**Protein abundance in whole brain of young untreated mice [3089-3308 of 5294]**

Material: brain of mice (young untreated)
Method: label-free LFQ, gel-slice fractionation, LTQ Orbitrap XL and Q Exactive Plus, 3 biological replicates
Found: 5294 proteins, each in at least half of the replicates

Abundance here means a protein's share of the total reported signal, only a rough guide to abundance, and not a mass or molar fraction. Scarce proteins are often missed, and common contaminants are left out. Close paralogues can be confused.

gene name	abundance (ppm)	found in
Atp2c1	9.5	3/3
Cplx3	9.5	3/3
Snrpa	9.5	3/3
Arhgap6	9.5	3/3
Kndc1	9.5	3/3
Edf1	9.4	3/3
Pkn1	9.4	3/3
Hscb	9.4	3/3
Nt5m	9.4	3/3
Rabggtb	9.4	3/3
Pon2	9.4	3/3
Sestd1	9.4	3/3
Tax1bp1	9.4	3/3
Adi1	9.4	3/3
Ttc9	9.3	3/3
Golga5	9.3	3/3
Lsm2	9.3	3/3
Map4k3	9.3	3/3
Mlc1	9.3	3/3
Src	9.3	3/3
Serpina1b	9.3	3/3
Hmgb3	9.3	3/3
Mtmr3	9.3	3/3
Tango2	9.3	3/3
Gcsh	9.2	3/3
Smpd1	9.2	3/3
Ist1	9.2	3/3
Borcs5	9.2	3/3
Lzic	9.2	3/3
Ncstn	9.2	3/3
Fbxo21	9.2	3/3
Spryd4	9.2	3/3
Pef1	9.2	3/3
Slc39a7	9.2	3/3
Uck1	9.2	3/3
Igsf21	9.2	3/3
Tbc1d15	9.1	3/3
Stmn3	9.1	3/3
Lrp1b	9.1	3/3
Eif6	9.1	3/3
Txn2	9.1	3/3
Setd3	9.1	3/3
Chchd6	9.1	3/3
Naaa	9.1	3/3
Gng10	9.1	3/3
Mzt2	9.1	3/3
Osbpl9	9.1	3/3
Gmppa	9.1	3/3
Cntnap5a	9	3/3
Sema4d	9	3/3
Clec2l	9	3/3
Ap3m1	9	3/3
Snrpb2	9	3/3
C2cd4c	9	3/3
Chrm1	9	3/3
Pmpcb	9	3/3
Fam171a1	9	3/3
C1qa	9	3/3
Fgb	9	3/3
Tex2	8.9	3/3
Sema4a	8.9	3/3
Akap9	8.9	3/3
Slc39a12	8.9	3/3
Emd	8.9	3/3
Drg1	8.9	3/3
Hnrnpul2	8.9	3/3
Aimp2	8.9	3/3
Cln8	8.9	3/3
Bub3	8.9	3/3
Mta1	8.9	3/3
Scn4b	8.8	3/3
Nlgn1	8.8	3/3
Akap6	8.8	3/3
Cog7	8.8	3/3
S100a6	8.8	3/3
Mon1a	8.8	3/3
G3bp1	8.8	3/3
Agtpbp1	8.8	3/3
Clip4	8.8	2/3
Fubp3	8.8	3/3
Ccdc136	8.8	3/3
Prpf6	8.8	3/3
Ythdc2	8.8	3/3
Tgfbrap1	8.8	3/3
Apex1	8.8	3/3
Slc12a9	8.8	3/3
Tpmt	8.7	3/3
Ttc9c	8.7	3/3
Mecp2	8.7	3/3
Snrpa1	8.7	3/3
Stim2	8.7	3/3
Appl2	8.7	3/3
Papss2	8.7	3/3
Grid1	8.6	3/3
Mapk9	8.6	3/3
Tpd52l1	8.6	3/3
Rab9b	8.6	3/3
Q8C3W1	8.6	3/3
Thtpa	8.6	3/3
Nipsnap3b	8.6	3/3
Wwc1	8.6	3/3
Tbk1	8.6	3/3
Pcf11	8.6	2/3
Ncor2	8.6	3/3
Psmg1	8.6	3/3
Gk	8.6	3/3
U2af2	8.6	3/3
Poglut1	8.5	3/3
Cpne2	8.5	3/3
Bloc1s1	8.5	3/3
Stxbp3	8.5	3/3
Slc39a10	8.5	3/3
Rad50	8.5	3/3
Snph	8.5	3/3
Lactb2	8.5	3/3
Sec13	8.5	3/3
Chid1	8.5	3/3
Acot1	8.5	3/3
Vamp7	8.5	3/3
Dpm3	8.5	3/3
Carm1	8.5	3/3
Nudt18	8.5	3/3
Tyro3	8.5	3/3
Mapk4	8.5	3/3
Dhrs7	8.5	3/3
Gm2a	8.5	3/3
Ifih1	8.4	3/3
Prelid3a	8.4	3/3
Eif2b1	8.4	3/3
Gatad2b	8.4	3/3
Necab1	8.4	3/3
Mcu	8.4	3/3
Trappc14	8.4	3/3
Vipas39	8.4	3/3
Gba2	8.4	3/3
Tmcc2	8.4	3/3
Thsd7a	8.4	3/3
Dnaja4	8.4	3/3
Gprin3	8.4	3/3
Ighm	8.4	3/3
Txndc9	8.4	3/3
Sec61b	8.4	3/3
Cfap36	8.4	3/3
Ogfr	8.4	3/3
Cfap418	8.3	3/3
Epg5	8.3	3/3
Stx8	8.3	3/3
Lysmd1	8.3	3/3
Armc10	8.3	3/3
Lmbrd2	8.3	3/3
Mrpl23	8.3	3/3
Scarb2	8.3	3/3
Dennd11	8.2	3/3
Klhl22	8.2	3/3
Cacnb1	8.2	3/3
Ndufaf5	8.2	3/3
Islr2	8.2	3/3
Dync2h1	8.2	3/3
Synpr	8.2	3/3
Mrpl41	8.2	3/3
Ciao2b	8.2	3/3
Sema4b	8.2	3/3
Tnip1	8.2	3/3
Tmpo	8.2	3/3
Nefh	8.2	3/3
Snrpb/Snrpn	8.2	3/3
Rapgef5	8.1	3/3
Nrp1	8.1	3/3
Mt3	8.1	3/3
Tsc22d2	8.1	3/3
Acsl5	8.1	3/3
Cdkn2d	8.1	3/3
Abcf3	8.1	3/3
Ubqln4	8.1	3/3
Mpdu1	8	3/3
Tm9sf4	8	3/3
Eif3m	8	3/3
Crtac1	8	3/3
Mipep	8	3/3
Wdr45b	8	3/3
Ccsap	8	3/3
Dglucy	8	3/3
Ufl1	8	3/3
Atl3	8	3/3
Rwdd1	7.9	3/3
Arid1b	7.9	3/3
Gfod1	7.9	3/3
Paip1	7.9	3/3
Snu13	7.9	3/3
Mpdz	7.9	3/3
Aifm3	7.9	3/3
Ubr1	7.9	3/3
Wdr11	7.9	3/3
Chmp1a	7.9	3/3
Dlgap2	7.9	3/3
Hars2	7.9	3/3
Gcc1	7.9	3/3
F8a1	7.9	3/3
Efnb3	7.9	3/3
Syap1	7.8	3/3
Elp2	7.8	3/3
Gng11	7.8	3/3
Pfkfb2	7.8	3/3
Stx16	7.8	3/3
Myl1/Myl3	7.8	3/3
Arhgef1	7.8	3/3
Commd6	7.8	3/3
Arih2	7.8	3/3
Skic8	7.8	3/3
Shc3	7.8	3/3
Shoc2	7.8	3/3
H2az2/H2az1	7.8	3/3
Ppat	7.8	3/3
Mark4	7.8	3/3
Grk3	7.8	3/3
Rnf123	7.8	3/3
Iqcb1	7.8	3/3
Rpl18a	7.8	3/3
Pcp4l1	7.8	3/3
Smg8	7.7	3/3